Plrg1, Pleiotropic regulator 1 in Mus musculus (entries 1 to 162 of 324)

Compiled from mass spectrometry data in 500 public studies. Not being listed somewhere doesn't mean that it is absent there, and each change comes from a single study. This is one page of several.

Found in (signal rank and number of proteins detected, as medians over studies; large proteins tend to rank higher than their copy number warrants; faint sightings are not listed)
- pancreatic cancer organoids — no. 590 of 5100 (1 study)
- blood progenitor cells — no. 750 of 8300 (1 study)
- spermatocytes — no. 740 of 7000 (1 study)
- posterior presomitic mesoderm — no. 810 of 7400 (1 study)
- retinal progenitor cells — no. 660 of 4700 (1 study)
- anterior presomitic mesoderm — no. 880 of 7500 (1 study)
- somites — no. 900 of 7500 (1 study)
- spleen B cells — no. 810 of 5900 (2 studies, 770 to 860)
- colon epithelium (Mus musculus with Citrobacter rodentium) — no. 860 of 6300 (1 study)
- B cells — no. 910 of 6000 (3 studies, 730 to 2500)
- naive CD8+ T cells — no. 830 of 4700 (2 studies, 670 to 990)
- ML-1 cells — no. 1000 of 7000 (1 study)
- round spermatids — no. 970 of 6100 (2 studies, 840 to 1100)
- head — no. 990 of 5800 (1 study)
- bone marrow pro/pre-B cells — no. 860 of 4200 (1 study)
- Neuro-2a cells — no. 1100 of 6900 (3 studies, 860 to 1300)
- inhibitory forebrain neurons — no. 840 of 3800 (1 study)
- E0771 cells — no. 1100 of 6000 (1 study)
- activated B cells — no. 1200 of 7800 (2 studies, 1200 to 1300)
- AML cells — no. 1000 of 5600 (1 study)
- Ba/F3 cells — no. 970 of 4900 (3 studies, 920 to 1300)
- naive CD4+ T cells — no. 880 of 3800 (3 studies, 560 to 940)
- preMegE bone marrow progenitors — no. 940 of 4200 (1 study)
- spermatogonia — no. 1100 of 5900 (2 studies, 800 to 1500)
- MutuDC cells — no. 1200 of 6400 (1 study)
- preCFU-E bone marrow progenitors — no. 990 of 4400 (1 study)
- embryo — no. 1100 of 5700 (1 study)
- GT1-7 cells — no. 990 of 4200 (1 study)
- T-cell blasts — no. 990 of 4100 (1 study)
- bone marrow monocytes — no. 990 of 4100 (1 study)
- bone marrow-derived dendritic cells (Mus musculus with Murine coronavirus) — no. 790 of 2600 (1 study)
- orthotopic ovarian tumor — no. 480 of 930 (1 study)
- gastruloids — no. 1100 of 5000 (1 study)
- marginal zone B cells — no. 1100 of 4900 (1 study)
- leukemia stem cells — no. 1300 of 6100 (2 studies, 880 to 1700)
- splenic marginal zone B cells — no. 1100 of 4900 (1 study)
- lineage-negative bone marrow cells — no. 1000 of 4000 (1 study)
- CD4+ T cells — no. 1400 of 7100 (7 studies, 370 to 2000)
- cytotoxic T cells — no. 1400 of 6600 (5 studies, 1300 to 1500)
- CD8+ T cells — no. 1400 of 6500 (15 studies, middle half 1200 to 1700)
- CLU177 cells — no. 1100 of 4100 (1 study)
- CGR8 cells — no. 1300 of 6000 (1 study)
- primary myoblasts — no. 1200 of 5000 (2 studies, 780 to 1600)
- EpH4 cells — no. 740 of 1800 (1 study)
- T cells — no. 1400 of 6100 (3 studies, 820 to 2100)
- cortical neurons (Mus musculus with West Nile virus) — no. 1200 of 4800 (1 study)
- kidney medullary cells — no. 1100 of 4200 (1 study)
- embryo head — no. 1500 of 7400 (1 study)
- embryonic stem cells — no. 1300 of 4900 (26 studies, middle half 950 to 1600)
- intestinal crypts — no. 1100 of 4100 (1 study)
- natural killer cells — no. 1300 of 4600 (1 study)
- liver sinusoidal endothelial cells — no. 1500 of 6500 (1 study)
- cortical GFP-negative cells — no. 1200 of 3900 (2 studies, 280 to 2100)
- mIMCD-3 cells — no. 1400 of 5100 (2 studies, 800 to 1900)
- J774A.1 cells — no. 1500 of 5900 (1 study)
- bone marrow inflammatory monocytes — no. 1600 of 6700 (1 study)
- blastocyst — no. 1400 of 5100 (2 studies, 1300 to 1500)
- LSK hematopoietic stem and progenitor cells — no. 770 of 1500 (1 study)
- lymph node T cells — no. 1700 of 7000 (1 study)
- dorsal root ganglion macrophages — no. 860 of 1900 (1 study)
- Hepa 1-6 cells — no. 1600 of 6100 (2 studies, 1500 to 1800)
- tail tendon — no. 1000 of 2300 (1 study)
- osteoclasts — no. 1200 of 3400 (1 study)
- retina — no. 1400 of 4500 (12 studies, middle half 1300 to 1800)
- ovary — no. 1800 of 6900 (2 studies, 1500 to 2000)
- LM3 cells — no. 1600 of 5800 (1 study)
- mast cells — no. 1700 of 6600 (1 study)
- neuroblastoma tumor — no. 1900 of 8200 (2 studies, 1900 to 2000)
- activated splenocytes — no. 1500 of 5000 (1 study)
- MEF cells — no. 1500 of 5100 (1 study)
- kidney glomerulus — no. 2000 of 8800 (1 study)
- bone marrow — no. 1700 of 6200 (3 studies, 1400 to 3100)
- BMA3.1A7 cells — no. 1600 of 5500 (1 study)
- macrophages — no. 1600 of 5500 (2 studies, 1500 to 1700)
- Hoxb8 progenitor cells — no. 1500 of 4800 (1 study)
- colon epithelial cells — no. 1500 of 4700 (5 studies, 1100 to 2200)
- C2C12 cells — no. 1700 of 6100 (2 studies, 760 to 2700)
- AML12 cells — no. 1400 of 4100 (3 studies, 940 to 2300)
- intestinal epithelial cells — no. 1900 of 7300 (1 study)
- forebrain excitatory neurons — no. 1500 of 4700 (1 study)
- IMG microglial cells — no. 2000 of 7700 (2 studies, 1900 to 2000)
- cortical thymic epithelial cells — no. 1200 of 2900 (1 study)
- preosteoclasts — no. 1700 of 5600 (1 study)
- activated CD4+ T cells — no. 1500 of 4600 (2 studies, 1400 to 1600)
- NIH-3T3 cells — no. 1600 of 4900 (7 studies, 890 to 2000)
- BV-2 cells — no. 1800 of 6100 (4 studies, 1400 to 2200)
- ileum — no. 1400 of 3800 (2 studies, 790 to 2000)
- pluripotent stem cells — no. 1900 of 7000 (1 study)
- activated T cells — no. 1100 of 2300 (1 study)
- Th2 cells — no. 2000 of 7200 (2 studies, 1200 to 2700)
- testis — no. 1700 of 5500 (8 studies, middle half 1400 to 2600)
- spleen — no. 2000 of 7000 (10 studies, middle half 1800 to 2700)
- small cell lung cancer cells — no. 1800 of 5700 (1 study)
- Hoxb8-FL cells — no. 1200 of 2600 (1 study)
- LLC cells — no. 1700 of 5500 (1 study)
- B16 cells — no. 1800 of 5600 (1 study)
- neural retina — no. 1900 of 6200 (2 studies, 1800 to 1900)
- fibroblasts — no. 1900 of 6400 (2 studies, 1200 to 2600)
- embryonic fibroblasts — no. 1800 of 5500 (23 studies, middle half 1500 to 2300)
- lung tumor — no. 1700 of 5000 (2 studies, 990 to 2400)
- neural stem cells — no. 1500 of 4000 (3 studies, 1100 to 3000)
- liver endothelial cells — no. 1500 of 4100 (1 study)
- lung adenocarcinoma cells — no. 1800 of 5500 (1 study)
- spleen T cells — no. 1400 of 3300 (1 study)
- pancreatic epithelial cells — no. 1800 of 5400 (1 study)
- bone marrow-derived dendritic cells — no. 1300 of 2900 (2 studies, 560 to 2000)
- intestinal organoids — no. 1800 of 5300 (2 studies, 1300 to 2200)
- jejunum — no. 1800 of 5400 (3 studies, 1300 to 3200)
- cardiac outflow tract — no. 1900 of 6200 (1 study)
- skin fibroblasts — no. 1800 of 5400 (1 study)
- hepatoma cells — no. 2300 of 8600 (1 study)
- TtT/GF cells — no. 1100 of 2000 (1 study)
- hematopoietic progenitor cells — no. 2000 of 6600 (1 study)
- cerebral microvessels — no. 1200 of 2300 (1 study)
- blood myeloid cells — no. 2000 of 6000 (1 study)
- thymus — no. 2200 of 7800 (3 studies, 1200 to 2500)
- blood basophils — no. 1600 of 3700 (1 study)
- lung neutrophils — no. 1700 of 4200 (1 study)
- pre-B cells — no. 1400 of 3000 (2 studies)
- NSC-34 cells — no. 2100 of 6300 (1 study)
- lung fibroblasts — no. 2200 of 7100 (1 study)
- dentate gyrus granule cell layer — no. 1600 of 3700 (1 study)
- tenocytes — no. 2100 of 6200 (1 study)
- cortical neurons — no. 2000 of 5800 (6 studies, 1100 to 3600)
- immortalized bone marrow-derived macrophages — no. 1800 of 4400 (5 studies, 520 to 2000)
- cancer-associated fibroblasts — no. 2000 of 5500 (1 study)
- lung tumor-derived cells — no. 1100 of 1800 (1 study)
- lymph node fibroblastic reticular cells — no. 1400 of 2800 (1 study)
- immortalized macrophages — no. 1900 of 4900 (1 study)
- NCU10K cells — no. 1600 of 3600 (1 study)
- Paneth cells (Mus musculus with Salmonella enterica) — no. 1800 of 4600 (1 study)
- bone marrow-derived macrophages — no. 2100 of 6100 (9 studies, middle half 1700 to 2900)
- mammary tumor cells — no. 1400 of 2800 (2 studies, 1100 to 1700)
- Paneth cells — no. 1900 of 4600 (1 study)
- N9 microglia — no. 2200 of 6300 (1 study)
- colon (Mus musculus with Citrobacter rodentium) — no. 1900 of 4700 (1 study)
- distal colon — no. 2200 of 6000 (1 study)
- Pfa1 cells — no. 1800 of 4100 (1 study)
- embryonic cerebral cortex — no. 2200 of 6200 (2 studies, 2000 to 2500)
- thoracic aorta — no. 2600 of 7900 (1 study)
- CT26 cells — no. 1300 of 2100 (1 study)
- cortical cultures (Mus musculus with Human alphaherpesvirus 1) — no. 1900 of 4100 (1 study)
- muscle stem cells — no. 2200 of 5900 (2 studies, 2200 to 2300)
- peritoneal exudate cells — no. 2000 of 4700 (1 study)
- kidney — no. 2200 of 5700 (13 studies, middle half 1900 to 3600)
- lung — no. 2200 of 5700 (12 studies, middle half 2000 to 2700)
- spinal cord stem cell cultures — no. 2100 of 4900 (1 study)
- hepatocytes — no. 2400 of 6600 (3 studies, 1700 to 2800)
- cultured microglia — no. 2500 of 7000 (1 study)
- proximal colon — no. 2300 of 5900 (1 study)
- prefrontal cortex — no. 2400 of 6300 (2 studies, 2400 to 2500)
- alveolar type 2 cells — no. 1900 of 3700 (1 study)
- neocortex — no. 2200 of 5100 (1 study)
- RAW264.7 cells — no. 2200 of 5100 (4 studies, 1300 to 2800)
- astrocytes — no. 2400 of 6200 (1 study)
- forebrain — no. 2700 of 7600 (1 study)
- cortical cultures — no. 2000 of 4200 (1 study)
- glomerular endothelial cells — no. 2000 of 4000 (1 study)
- peritoneal mast cells — no. 2200 of 4700 (1 study)
- cardiac endothelial cells — no. 1500 of 2100 (1 study)
- cecum — no. 2100 of 4200 (1 study)
- skeletal muscle — no. 2800 of 7500 (2 studies, 2000 to 3600)